== Hsd17b4 – Peroxisomal multifunctional enzyme type 2, Mus musculus (entries 1 to 274 of 549) ==

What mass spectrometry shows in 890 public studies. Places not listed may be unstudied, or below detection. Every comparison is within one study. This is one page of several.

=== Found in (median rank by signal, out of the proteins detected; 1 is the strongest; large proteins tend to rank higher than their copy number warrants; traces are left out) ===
lacrimal gland | #16 of 1500 (1 study)
type II pneumocytes | #26 of 1600 (1 study)
gonadal adipose tissue | #93 of 6400 (1 study)
spinal cord stem cell cultures | #120 of 4900 (1 study)
kidney tubules | #130 of 6100 (2 studies, 110 to 160)
gonadal white adipocytes | #160 of 7600 (1 study)
hepatocytes | #130 of 3600 (6 studies, 43 to 910)
epididymal white adipose tissue | #150 of 4800 (5 studies, 99 to 260)
colon epithelium (Mus musculus with Citrobacter rodentium) | #180 of 6300 (1 study)
liver | #150 of 4300 (99 studies, middle half 110 to 200)
liver-recruited macrophages | #160 of 4600 (1 study)
kidney | #160 of 4600 (29 studies, middle half 140 to 220)
late 2-cell embryo | #180 of 5200 (2 studies, 170 to 190)
late 1-cell embryo | #190 of 5200 (2 studies, 180 to 200)
mini-oocytes | #210 of 6000 (1 study)
subcutaneous white adipose tissue | #210 of 6100 (3 studies, 150 to 500)
alveolar macrophages | #170 of 4000 (1 study)
small intestine epithelium | #180 of 4200 (2 studies, 120 to 250)
pulmonary artery smooth muscle cells | #140 of 2200 (1 study)
MH22a cells | #250 of 6300 (1 study)
GT1-7 cells | #200 of 3700 (1 study)
cortical astrocytes | #200 of 3900 (2 studies, 160 to 240)
Y1 cells | #190 of 3400 (1 study)
alveolar type 2 cells | #200 of 3700 (1 study)
back skin dermis | #150 of 1900 (1 study)
gastric epithelial cells | #230 of 4400 (1 study)
testis | #250 of 4800 (10 studies, middle half 200 to 350)
ear dermis | #160 of 2000 (1 study)
cortical cultures (Mus musculus with Human alphaherpesvirus 1) | #230 of 4100 (1 study)
kidney medullary cells | #240 of 4200 (1 study)
kidney (Mus musculus with Mouse kidney parvovirus) | #170 of 2100 (1 study)
MII oocytes | #240 of 3800 (4 studies, 190 to 300)
subcutaneous adipose tissue | #310 of 6200 (2 studies, 130 to 490)
iKras PDAC cells | #300 of 5100 (1 study)
adipose tissue | #340 of 6500 (1 study)
visceral adipose tissue | #330 of 6300 (2 studies, 150 to 520)
germinal vesicle oocytes | #260 of 3800 (2 studies, 250 to 260)
spermatocytes | #350 of 7000 (1 study)
cortical cultures | #290 of 4200 (1 study)
microglia | #340 of 5600 (10 studies, middle half 320 to 440)
N9 microglia | #360 of 6300 (1 study)
ovary | #380 of 6900 (2 studies, 320 to 450)
kidney cortex | #190 of 1700 (2 studies, 120 to 260)
KPK cells | #280 of 3700 (1 study)
bone marrow-derived dendritic cells (Mus musculus with Murine coronavirus) | #240 of 2600 (1 study)
morula | #240 of 2400 (4 studies, 200 to 360)
8-cell embryo | #210 of 1900 (4 studies, 180 to 240)
astrocytes | #420 of 6800 (2 studies, 290 to 540)
podocytes | #380 of 5500 (2 studies, 180 to 570)
splenic red pulp macrophages | #410 of 6400 (1 study)
oocytes | #230 of 2000 (7 studies, 170 to 1100)
bone marrow-derived dendritic cells | #280 of 2900 (2 studies, 230 to 330)
lymph node fibroblastic reticular cells | #270 of 2800 (1 study)
4-cell embryo | #220 of 1700 (4 studies, 200 to 230)
KP-1 cells | #320 of 3600 (1 study)
neural stem cells | #320 of 3600 (4 studies, 140 to 1300)
LLC cells | #400 of 5500 (1 study)
primary hepatocytes | #380 of 4900 (2 studies, 99 to 670)
hepatoma cells | #510 of 8600 (1 study)
1-cell embryo | #260 of 2000 (2 studies, 230 to 280)
metaphase II oocytes | #240 of 1600 (1 study)
full-grown oocytes | #330 of 3200 (2 studies, 200 to 460)
spermatogonia | #450 of 5900 (2 studies, 370 to 530)
2-cell embryo | #250 of 1800 (2 studies, 240 to 260)
proximal colon | #470 of 5900 (1 study)
glomerulus | #400 of 4200 (5 studies, 180 to 990)
blood myeloid cells | #480 of 6000 (1 study)
B16-F10 cells | #530 of 7400 (1 study)
spinal cord neural stem cells | #460 of 5400 (1 study)
intestinal organoids | #430 of 4600 (3 studies, 420 to 1300)
mixed forebrain culture | #370 of 3300 (1 study)
activated CD4+ T cells | #440 of 4600 (2 studies, 390 to 500)
granulosa cells | #380 of 3200 (1 study)
spinal cord macrophages | #620 of 8400 (1 study)
colon epithelial cells | #460 of 4700 (5 studies, 340 to 1000)
MutuDC cells | #540 of 6400 (1 study)
marginal zone B cells | #480 of 4900 (1 study)
oocytes and preimplantation embryos | #350 of 2600 (1 study)
RAW264.7 cells | #490 of 5100 (4 studies, 150 to 820)
hippocampal slice culture | #290 of 1800 (1 study)
LM3 cells | #520 of 5800 (1 study)
glomeruli | #680 of 9700 (1 study)
splenic marginal zone B cells | #480 of 4900 (1 study)
cortical neurons (Mus musculus with West Nile virus) | #480 of 4800 (1 study)
kidney glomerulus | #650 of 8800 (1 study)
small intestine | #540 of 6000 (2 studies, 420 to 660)
intestine | #550 of 6000 (4 studies, 130 to 1500)
intestinal epithelial cells | #600 of 7300 (1 study)
cancer-associated fibroblasts | #530 of 5500 (1 study)
embryonic cerebral cortex | #560 of 6200 (2 studies, 420 to 700)
brown adipose tissue | #440 of 3800 (12 studies, middle half 340 to 620)
neocortex | #520 of 5100 (1 study)
jejunum | #490 of 4500 (4 studies, 75 to 610)
mIMCD-3 cells | #530 of 5100 (2 studies, 520 to 530)
preosteoclasts | #550 of 5600 (1 study)
B16 cells | #550 of 5600 (1 study)
lung fibroblasts | #630 of 7100 (1 study)
embryo head | #650 of 7400 (1 study)
blood progenitor cells | #700 of 8300 (1 study)
dorsal root ganglion macrophages | #330 of 1900 (1 study)
J774A.1 cells | #590 of 5900 (1 study)
cortico-hippocampal neurons | #480 of 3800 (1 study)
bone marrow-derived macrophages | #470 of 3600 (13 studies, middle half 360 to 550)
abscess interface (Mus musculus with Staphylococcus aureus) | #370 of 2200 (1 study)
cardiomyocytes | #340 of 1800 (3 studies, 320 to 480)
primary myoblasts | #580 of 5000 (2 studies, 490 to 660)
lung | #580 of 5000 (22 studies, middle half 370 to 760)
cortical thymic epithelial cells | #440 of 2900 (1 study)
suprachiasmatic nucleus | #320 of 1500 (1 study)
cultured microglia | #680 of 7000 (1 study)
triceps brachii muscle | #360 of 2000 (1 study)
dorsal root ganglion | #720 of 7900 (3 studies, 270 to 840)
liver sinusoidal endothelial cells | #660 of 6500 (1 study)
TtT/GF cells | #360 of 2000 (1 study)
lung adenocarcinoma cells | #610 of 5500 (1 study)
embryo | #620 of 5400 (2 studies, 240 to 1000)
E0771 cells | #660 of 6000 (1 study)
cecum | #560 of 4200 (1 study)
brain endothelial cells | #530 of 3700 (6 studies, 280 to 780)
tenocytes | #690 of 6200 (1 study)
Th2 cells | #740 of 7200 (2 studies, 670 to 810)
heart | #520 of 3400 (36 studies, middle half 440 to 800)
pancreatic epithelial cells | #650 of 5400 (1 study)
left ventricle | #610 of 4700 (6 studies, 450 to 1200)
round spermatids | #700 of 6100 (2 studies, 500 to 900)
macrophages | #660 of 5500 (2 studies, 550 to 780)
Purkinje cells | #460 of 2600 (1 study)
posterior presomitic mesoderm | #770 of 7400 (1 study)
Th17 cells | #610 of 4600 (2 studies, 370 to 860)
lung tumor | #650 of 5000 (2 studies, 460 to 830)
fibroblasts | #740 of 6400 (2 studies, 540 to 950)
forebrain | #640 of 4700 (2 studies, 310 to 980)
mesangial cells | #550 of 3500 (1 study)
heart left ventricle | #470 of 2500 (8 studies, middle half 420 to 670)
immortalized bone marrow-derived macrophages | #620 of 4400 (5 studies, 570 to 1900)
thymus | #840 of 7800 (3 studies, 650 to 1200)
immortalized macrophages | #560 of 3400 (2 studies, 440 to 680)
head | #730 of 5800 (1 study)
gonadal white adipose tissue | #310 of 1000 (1 study)
hepatocellular carcinoma tumor | #320 of 1100 (1 study)
IMG microglial cells | #860 of 7700 (2 studies, 740 to 980)
mammary xenograft tumor (Homo sapiens with Mus musculus) | #880 of 8100 (1 study)
left atrium | #710 of 5300 (2 studies, 620 to 810)
anterior presomitic mesoderm | #850 of 7500 (1 study)
somites | #860 of 7500 (1 study)
intestinal crypts | #610 of 3800 (2 studies, 570 to 640)
hippocampal neurons | #850 of 7300 (2 studies, 790 to 900)
EpH4 cells | #420 of 1800 (1 study)
kidney abscess (Mus musculus with Staphylococcus aureus) | #460 of 2100 (1 study)
stomach | #880 of 7700 (3 studies, 680 to 1300)
tail tendon | #490 of 2300 (1 study)
T-cell blasts | #650 of 4100 (1 study)
skeletal muscle fibers | #360 of 1200 (2 studies, 310 to 400)
bone marrow-derived macrophages (Mus musculus with Mycobacterium avium) | #470 of 2100 (1 study)
cortical neurons | #710 of 4900 (9 studies, middle half 630 to 860)
cardiac outflow tract | #810 of 6200 (1 study)
right ventricle | #710 of 4800 (4 studies, 420 to 1100)
NCU10K cells | #620 of 3600 (1 study)
right atrium | #760 of 5500 (2 studies, 600 to 920)
cortical GFP-negative cells | #650 of 3900 (2 studies, 550 to 740)
paw skin | #870 of 6900 (2 studies, 810 to 930)
blastocyst | #680 of 4200 (5 studies, 380 to 990)
NSC-34 cells | #840 of 6300 (1 study)
distal colon | #820 of 6000 (1 study)
retinal progenitor cells | #730 of 4700 (1 study)
bone marrow inflammatory monocytes | #870 of 6700 (1 study)
spleen | #860 of 6300 (12 studies, middle half 600 to 1000)
heart infarct border zone | #590 of 2900 (1 study)
lineage-negative bone marrow cells | #690 of 4000 (1 study)
large intestine | #940 of 7300 (1 study)
lymph node T cells | #920 of 7000 (1 study)
colon (Mus musculus with Citrobacter rodentium) | #760 of 4700 (1 study)
thalamus | #1000 of 8800 (1 study)
bone marrow monocytes | #720 of 4100 (1 study)
embryonic fibroblasts | #780 of 4800 (26 studies, middle half 650 to 940)
skin fibroblasts | #820 of 5400 (1 study)
peritoneal macrophages | #930 of 6800 (1 study)
small cell lung cancer cells | #860 of 5700 (1 study)
AML12 cells | #730 of 4100 (3 studies, 460 to 1000)
C2C12 cells | #900 of 6100 (2 studies)
glomerular endothelial cells | #740 of 4000 (1 study)
neural progenitor cells | #570 of 2400 (3 studies, 110 to 990)
CGR8 cells | #920 of 6000 (1 study)
diaphragm | #930 of 6100 (1 study)
AML cells | #900 of 5600 (1 study)
Hoxb8-derived macrophages | #870 of 5100 (2 studies, 800 to 940)
submandibular gland | #760 of 3900 (1 study)
preCFU-E bone marrow progenitors | #820 of 4400 (1 study)
peritoneal mast cells | #850 of 4700 (1 study)
forebrain excitatory neurons | #840 of 4700 (1 study)
brainstem | #870 of 5000 (2 studies, 810 to 940)
pericytes | #890 of 5000 (1 study)
MEF cells | #900 of 5100 (1 study)
soleus muscle | #820 of 4200 (7 studies, 420 to 1800)
MPC3 cells | #640 of 2500 (1 study)
gastruloids | #900 of 5000 (1 study)
colon absorptive progenitor cells | #520 of 1600 (1 study)
ileum | #510 of 1600 (3 studies, 410 to 990)
bone marrow | #860 of 4400 (4 studies, 700 to 1200)
T cells | #920 of 5100 (4 studies, 790 to 1400)
liver endothelial cells | #850 of 4100 (1 study)
sperm | #870 of 4200 (3 studies, 400 to 1000)
sciatic nerve | #990 of 5500 (6 studies, 430 to 1400)
monocytic MDSCs | #580 of 1900 (1 study)
BV-2 cells | #1100 of 6000 (5 studies, 630 to 1200)
osteoclasts | #800 of 3400 (1 study)
cardiac endothelial cells | #630 of 2100 (1 study)
thoracic aorta | #1200 of 7900 (1 study)
inhibitory forebrain neurons | #850 of 3800 (1 study)
naive CD4+ T cells | #810 of 3500 (4 studies, 330 to 1100)
CD4+ T cells | #1100 of 6600 (8 studies, middle half 900 to 1300)
CLU177 cells | #900 of 4100 (1 study)
urine | #630 of 2000 (1 study)
reprogrammed hepatocytes | #880 of 3800 (1 study)
lung endothelial cells | #430 of 900 (1 study)
cecal submucosal edema | #650 of 2100 (1 study)
RIL-175 cells | #620 of 1900 (1 study)
skin | #740 of 2600 (4 studies, 630 to 850)
C2C12 myotubes | #880 of 3700 (4 studies, 570 to 1100)
hypothalamus | #1100 of 6200 (6 studies, 820 to 2000)
cerebral microvessels | #700 of 2300 (1 study)
colon | #860 of 3400 (11 studies, middle half 590 to 1000)
hematopoietic progenitor cells | #1200 of 6600 (1 study)
nucleus accumbens | #1100 of 5400 (1 study)
muscle | #870 of 3500 (1 study)
BMA3.1A7 cells | #1100 of 5500 (1 study)
neuroblastoma tumor | #1400 of 8200 (2 studies, 1100 to 1600)
bone marrow pro/pre-B cells | #970 of 4200 (1 study)
lung tumor-derived cells | #640 of 1800 (1 study)
embryonic stem cells | #1100 of 4900 (26 studies, middle half 850 to 1200)
Ba/F3 cells | #1100 of 4900 (3 studies, 790 to 1100)
lung neutrophils | #950 of 4000 (2 studies, 780 to 1100)
corpus callosum | #1100 of 5100 (2 studies, 1000 to 1200)
neural retina | #1200 of 6200 (2 studies)
activated splenocytes | #1100 of 5000 (1 study)
peritoneal exudate cells | #1100 of 4700 (1 study)
skeletal muscle | #890 of 3300 (13 studies, middle half 780 to 1600)
back skin | #940 of 3600 (1 study)
Neuro-2a cells | #1100 of 5200 (4 studies, 700 to 1800)
extensor digitorum longus muscle | #920 of 3400 (2 studies, 620 to 1200)
colon crypt stem cells | #630 of 1600 (1 study)
pluripotent stem cells | #1300 of 7000 (1 study)
bEnd.3 cells | #1200 of 5300 (2 studies, 980 to 1300)
Hepa 1-6 cells | #1200 of 6100 (2 studies, 560 to 1900)
spinal cord | #910 of 3300 (5 studies, 560 to 1700)
preMegE bone marrow progenitors | #1000 of 4200 (1 study)
leukemia stem cells | #1300 of 6100 (2 studies, 900 to 1600)
ML-1 cells | #1300 of 7000 (1 study)
NIH-3T3 cells | #1100 of 4900 (7 studies, 560 to 1300)
naive CD8+ T cells | #1100 of 4700 (2 studies, 1000 to 1200)
flexor digitorum brevis muscle | #660 of 1700 (1 study)
intestinal villus | #520 of 1000 (1 study)
muscle stem cells | #1300 of 5900 (2 studies, 850 to 1700)
spleen T cells | #950 of 3300 (1 study)
cerebellum | #970 of 3500 (12 studies, middle half 860 to 1200)
activated B cells | #1400 of 7800 (2 studies, 1300 to 1600)
colon enterocytes | #640 of 1500 (1 study)
cytotoxic T cells | #1300 of 6600 (5 studies, 1100 to 1600)
spleen B cells | #1300 of 5900 (2 studies, 1200 to 1300)
colon secretory progenitor cells | #560 of 1100 (1 study)
CD8+ T cells | #1300 of 6500 (15 studies, middle half 1200 to 1500)
brain | #1200 of 4700 (44 studies, middle half 910 to 1400)
cerebral cortex | #1200 of 4500 (15 studies, middle half 960 to 1400)
blood basophils | #1100 of 3700 (1 study)
lens | #960 of 3100 (2 studies, 800 to 1100)
mast cells | #1400 of 6600 (1 study)
CT26 cells | #800 of 2100 (1 study)
calvaria | #1200 of 4600 (1 study)
nucleus pulposus | #1200 of 4300 (1 study)
calvarial osteoblasts | #1200 of 4800 (1 study)
MIN6 cells | #1400 of 5600 (2 studies, 490 to 2200)
Pfa1 cells | #1200 of 4100 (1 study)
colon tuft cells | #530 of 830 (1 study)
ileum (Mus musculus with Schistosoma mansoni) | #600 of 1100 (1 study)